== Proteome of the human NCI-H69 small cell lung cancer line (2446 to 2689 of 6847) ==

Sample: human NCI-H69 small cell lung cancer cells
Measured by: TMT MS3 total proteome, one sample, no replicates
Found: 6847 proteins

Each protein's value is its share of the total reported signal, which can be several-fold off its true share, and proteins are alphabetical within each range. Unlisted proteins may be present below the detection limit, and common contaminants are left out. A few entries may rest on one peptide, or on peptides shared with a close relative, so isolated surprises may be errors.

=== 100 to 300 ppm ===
Iron-sulfur clusters transporter ABCB7, mitochondrial (ABCB7); sn-1-specific diacylglycerol lipase ABHD11 (ABHD11); Long-chain-fatty-acid--CoA ligase 6 (ACSL6); Aminoacyl tRNA synthase complex-interacting multifunctional protein 2 (AIMP2); Aldo-keto reductase family 1 member C4 (AKR1C4); RAC-gamma serine/threonine-protein kinase (AKT3); Dolichyl pyrophosphate Glc1Man9GlcNAc2 alpha-1,3-glucosyltransferase (ALG8); THO complex subunit 4 (ALYREF); Anaphase-promoting complex subunit 1 (ANAPC1); Ankyrin repeat domain-containing protein 27 (ANKRD27); Serine/threonine-protein phosphatase 6 regulatory ankyrin repeat subunit A (ANKRD28); Arf-GAP with Rho-GAP domain, ANK repeat and PH domain-containing protein 1 (ARAP1).
ADP-ribosylation factor-like protein 8B (ARL8B); Damage-control phosphatase ARMT1 (ARMT1); Histone chaperone ASF1A (ASF1A); Activating transcription factor 7-interacting protein 1 (ATF7IP); Copper transport protein ATOX1 (ATOX1); V-type proton ATPase subunit E 1 (ATP6V1E1); V-type proton ATPase subunit F (ATP6V1F); BAR/IMD domain-containing adapter protein 2 (BAIAP2); Bcl-2-like protein 13 (BCL2L13); RecQ-like DNA helicase BLM (BLM); Ribosome biogenesis protein BOP1 (BOP1); Bromodomain-containing protein 1 (BRD1).
Bromodomain-containing protein 3 (BRD3); Bystin (BYSL); UPF0729 protein C18orf32 (C18orf32); Splicing factor C9orf78 (C9orf78); Calretinin (CALB2); CaM kinase-like vesicle-associated protein (CAMKV); CUB domain-containing protein 1 (CDCP1); Cadherin-6 (CDH6); Protein CDV3 homolog (CDV3); CUGBP Elav-like family member 4 (CELF4); Major centromere autoantigen B (CENPB); Centromere protein C (CENPC).
CGG triplet repeat-binding protein 1 (CGGBP1); Mitochondrial intermembrane space import and assembly protein 40 (CHCHD4); Charged multivesicular body protein 2a (CHMP2A); Cytoskeleton-associated protein 2 (CKAP2); Chloride channel CLIC-like protein 1 (CLCC1); CCR4-NOT transcription complex subunit 10 (CNOT10); CCR4-NOT transcription complex subunit 11 (CNOT11); Coatomer subunit epsilon (COPE); Copine-2 (CPNE2); Cleavage and polyadenylation specificity factor subunit 3 (CPSF3); Cleavage and polyadenylation specificity factor subunit 7 (CPSF7); CREB-binding protein (CREBBP).
Protein disulfide isomerase CRELD2 (CRELD2); Alpha-catulin (CTNNAL1); DDB1- and CUL4-associated factor 16 (DCAF16); ATP-dependent RNA helicase DDX51 (DDX51); Probable ATP-dependent RNA helicase DDX59 (DDX59); Delta(24)-sterol reductase (DHCR24); ATP-dependent RNA helicase DHX8 (DHX8); DIS3-like exonuclease 2 (DIS3L2); DnaJ homolog subfamily C member 11 (DNAJC11); Dedicator of cytokinesis protein 11 (DOCK11); Ethylmalonyl-CoA decarboxylase (ECHDC1); Selenocysteine-specific elongation factor (EEFSEC).
Eukaryotic translation initiation factor 3 subunit D (EIF3D); Eukaryotic translation initiation factor 4E (EIF4E); Echinoderm microtubule-associated protein-like 2 (EML2); EPM2A-interacting protein 1 (EPM2AIP1); General transcription and DNA repair factor IIH helicase/translocase subunit XPB (ERCC3); Splicing factor ESS-2 homolog (ESS2); Exosome complex component RRP40 (EXOSC3); Exosome complex component RRP46 (EXOSC5); Exosome complex component RRP42 (EXOSC7); Protein FAM114A2 (FAM114A2); Protein FAM221A (FAM221A); Protein FAM234A (FAM234A).
Fanconi anemia group D2 protein (FANCD2); Mitochondrial fission 1 protein (FIS1); Forkhead box protein K2 (FOXK2); Alpha-(1,6)-fucosyltransferase (FUT8); Golgi to ER traffic protein 4 homolog (GET4); PDZ domain-containing protein GIPC1 (GIPC1); G kinase-anchoring protein 1 (GKAP1); Guanine nucleotide-binding protein subunit alpha-12 (GNA12); Guanine nucleotide-binding protein G(i) subunit alpha-1 (GNAI1); Bifunctional UDP-N-acetylglucosamine 2-epimerase/N-acetylmannosamine kinase (GNE); Glucosamine-6-phosphate deaminase 2 (GNPDA2); G patch domain-containing protein 1 (GPATCH1).
Protein Aster-C (GRAMD1C); Glutathione S-transferase kappa 1 (GSTK1); E3 ubiquitin-protein ligase HERC2 (HERC2); 3-hydroxyisobutyrate dehydrogenase, mitochondrial (HIBADH); Hippocalcin-like protein 1 (HPCAL1); Iron-sulfur cluster assembly factor IBA57, mitochondrial (IBA57); Intraflagellar transport protein 25 homolog (IFT25); Pro-interleukin-16 (IL16); Type II inositol 1,4,5-trisphosphate 5-phosphatase (INPP5B); Integrator complex subunit 13 (INTS13); Probable E3 ubiquitin-protein ligase IRF2BPL (IRF2BPL); Histone acetyltransferase KAT8 (KAT8).
Ragulator complex protein LAMTOR1 (LAMTOR1); Ribosomal biogenesis protein LAS1L (LAS1L); LLGL scribble cell polarity complex component 2 (LLGL2); Lysophosphatidylcholine acyltransferase 1 (LPCAT1); Microtubule-associated protein RP/EB family member 3 (MAPRE3); Microtubule-associated serine/threonine-protein kinase 4 (MAST4); Methionine adenosyltransferase 2 subunit beta (MAT2B); Mini-chromosome maintenance complex-binding protein (MCMBP); NADP-dependent malic enzyme, mitochondrial (ME3); Mediator of RNA polymerase II transcription subunit 29 (MED29); Hepatocyte growth factor receptor (MET); Mitochondrial dynamics protein MIEF1 (MIEF1).
Malectin (MLEC); Corrinoid adenosyltransferase MMAB (MMAB); MMS19 nucleotide excision repair protein homolog (MMS19); Methylmalonyl-CoA mutase, mitochondrial (MMUT); Mannose-6-phosphate isomerase (MPI); Large ribosomal subunit protein bL19m (MRPL19); Large ribosomal subunit protein uL2m (MRPL2); Large ribosomal subunit protein bL20m (MRPL20); Large ribosomal subunit protein bL28m (MRPL28); Large ribosomal subunit protein mL63 (MRPL57); Small ribosomal subunit protein uS15m (MRPS15); Small ribosomal subunit protein mS25 (MRPS25).
Small ribosomal subunit protein mS33 (MRPS33); Ribosome-recycling factor, mitochondrial (MRRF); Mitochondrial transcription rescue factor 1 (MTRES1); BOS complex subunit NCLN (NCLN); NADH dehydrogenase [ubiquinone] 1 subunit C2 (NDUFC2); Protein NipSnap homolog 3A (NIPSNAP3A); NF-kappa-B-activating protein (NKAP); Nucleolar protein 11 (NOL11); GTPase NRas (NRAS); Neuronal cell adhesion molecule (NRCAM); Histone-lysine N-methyltransferase NSD3 (NSD3); Protein numb homolog (NUMB).
Overexpressed in colon carcinoma 1 protein (OCC1); Outer dense fiber protein 2 (ODF2); Protein PAXX (PAXX); Protein PBDC1 (PBDC1); Protein-L-isoaspartate(D-aspartate) O-methyltransferase (PCMT1); Neuroendocrine convertase 1 (PCSK1); Phosducin-like protein (PDCL); p53 and DNA damage-regulated protein 1 (PDRG1); Protein pelota homolog (PELO); Peroxisomal membrane protein PEX14 (PEX14); Prefoldin subunit 4 (PFDN4); E3 SUMO-protein ligase PIAS2 (PIAS2).
PRKCA-binding protein (PICK1); Phosphatidylinositol 5-phosphate 4-kinase type-2 gamma (PIP4K2C); PITH domain-containing protein 1 (PITHD1); Serine/threonine-protein kinase PLK1 (PLK1); Bifunctional polynucleotide phosphatase/kinase (PNKP); RNA-binding protein PNO1 (PNO1); GDP-fucose protein O-fucosyltransferase 1 (POFUT1); DNA polymerase beta (POLB); DNA-directed RNA polymerases I and III subunit RPAC1 (POLR1C); DNA-directed RNA polymerases I and III subunit RPAC2 (POLR1D); DNA-directed RNA polymerase II subunit RPB3 (POLR2C); DNA-directed RNA polymerases I, II, and III subunit RPABC1 (POLR2E).
DNA-directed RNA polymerase III subunit RPC1 (POLR3A); Phosphopantothenate--cysteine ligase (PPCS); Peptidyl-prolyl cis-trans isomerase G (PPIG); Serine/threonine-protein phosphatase 4 regulatory subunit 3B (PPP4R3B); 5'-AMP-activated protein kinase subunit gamma-2 (PRKAG2); Serine/threonine-protein kinase PRP4 homolog (PRP4K); Pre-mRNA-splicing factor 38A (PRPF38A); Proteasome activator complex subunit 2 (PSME2); Pentatricopeptide repeat-containing protein 1, mitochondrial (PTCD1); Queuine tRNA-ribosyltransferase catalytic subunit 1 (QTRT1); Ras-related protein Rab-33A (RAB33A); Ras-related protein Rab-39A (RAB39A).
Rab GTPase-activating protein 1-like (RABGAP1L); UV excision repair protein RAD23 homolog B (RAD23B); Ras-related protein Rap-2b (RAP2B); Serine hydrolase RBBP9 (RBBP9); Ribosome production factor 2 homolog (RPF2); Large ribosomal subunit protein eL28 (RPL28); Small ribosomal subunit protein uS11 (RPS14); Small ribosomal subunit protein uS8 (RPS15A); Ribosomal protein S6 kinase alpha-3 (RPS6KA3); Lysine-specific demethylase 9 (RSBN1); Probable ribosome biogenesis protein RLP24 (RSL24D1); Protein SCO2 homolog, mitochondrial (SCO2).
SCY1-like protein 2 (SCYL2); Protein transport protein Sec61 subunit alpha isoform 1 (SEC61A1); Translocation protein SEC62 (SEC62); Splicing factor, suppressor of white-apricot homolog (SFSWAP); Mitochondrial dicarboxylate carrier (SLC25A10); Long-chain fatty acid transport protein 4 (SLC27A4); Small acidic protein (SMAP); Structural maintenance of chromosomes protein 5 (SMC5); Structural maintenance of chromosomes protein 6 (SMC6); Serine/threonine-protein kinase SMG1 (SMG1); Nonsense-mediated mRNA decay factor SMG8 (SMG8); U1 small nuclear ribonucleoprotein C (SNRPC).
Sequestosome-1 (SQSTM1); Serum response factor-binding protein 1 (SRFBP1); Serine/arginine-rich splicing factor 2 (SRSF2); Single-stranded DNA-binding protein 4 (SSBP4); Signal transducing adapter molecule 1 (STAM); Serine/threonine-protein kinase 38 (STK38); Striatin-interacting protein 1 (STRIP1); Syntaxin-17 (STX17); Syntaxin-5 (STX5); Synapsin-1 (SYN1); Translational activator of cytochrome c oxidase 1 (TACO1); Deoxyribonuclease TATDN1 (TATDN1).
TBC1 domain family member 5 (TBC1D5); Mitochondrial import inner membrane translocase subunit Tim8 B (TIMM8B); Thymidine kinase, cytosolic (TK1); Voltage-gated monoatomic cation channel TMEM109 (TMEM109); Putative divalent cation/proton antiporter TMEM165 (TMEM165); Transmembrane protein 230 (TMEM230); Mitochondrial import receptor subunit TOM34 (TOMM34); Transformer-2 protein homolog alpha (TRA2A); Trafficking protein particle complex subunit 9 (TRAPPC9); E3 ubiquitin-protein ligase TRIM36 (TRIM36); CCA tRNA nucleotidyltransferase 1, mitochondrial (TRNT1); Hamartin (TSC1).
tRNA-splicing endonuclease subunit Sen34 (TSEN34); Testis-specific Y-encoded-like protein 5 (TSPYL5); Tetratricopeptide repeat protein 21B (TTC21B); Thioredoxin domain-containing protein 9 (TXNDC9); Thymidylate synthase (TYMS); Ubiquitin-like modifier-activating enzyme 5 (UBA5); Ubiquitin-conjugating enzyme E2 C (UBE2C); Ubiquilin-1 (UBQLN1); Ubiquilin-4 (UBQLN4); Uracil-DNA glycosylase (UNG); Protein virilizer homolog (VIRMA); Very low-density lipoprotein receptor (VLDLR).
Vacuolar protein sorting-associated protein 33B (VPS33B); Vacuolar protein sorting-associated protein 45 (VPS45); WAS protein family homolog 2 (WASH2P); WD repeat-containing protein 11 (WDR11); WD repeat-containing protein 74 (WDR74); WD repeat domain phosphoinositide-interacting protein 2 (WIPI2); Xaa-Pro aminopeptidase 3 (XPNPEP3); 5'-3' exoribonuclease 1 (XRN1); Splicing factor YJU2 (YJU2); 3'-5' RNA helicase YTHDC2 (YTHDC2); YTH domain-containing family protein 1 (YTHDF1); 14-3-3 protein theta (YWHAQ).
Palmitoyltransferase ZDHHC13 (ZDHHC13); Zinc finger protein with KRAB and SCAN domains 1 (ZKSCAN1); Zinc finger protein 292 (ZNF292); Protein zwilch homolog (ZWILCH).